Pseudomonas aeruginosa ppkA non-specific serine/threonine protein kinase

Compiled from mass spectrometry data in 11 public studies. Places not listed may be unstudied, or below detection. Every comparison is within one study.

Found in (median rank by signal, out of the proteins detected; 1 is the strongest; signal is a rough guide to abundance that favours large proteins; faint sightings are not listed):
cultured cells (Pseudomonas aeruginosa with Pseudomonas phage phiKZ) | rank 1000 of 3300 (1 study)
cultured cells (Pseudomonas aeruginosa with Pseudomonas phage WCHPA-P1) | rank 1300 of 3400 (1 study)
cultured cells | rank 1500 of 3300 (9 studies, middle half 1300 to 1800)

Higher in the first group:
carbenicillin (4 h) vs untreated 4 h control, in Pseudomonas aeruginosa clinical isolate LESB58 grown in cation-adjusted Mueller-Hinton broth: 14x (n=4)
carbenicillin (4 h) vs untreated 4 h control, in Pseudomonas aeruginosa clinical isolate LESlike1 grown in cation-adjusted Mueller-Hinton broth: 13x (n=4)

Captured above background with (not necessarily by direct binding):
heme probe IW39 vs DMSO, cells grown in minimal medium, in probe-labelled, biotin-enriched proteins from Pseudomonas aeruginosa PAO1 cells: 2.9x (n=4)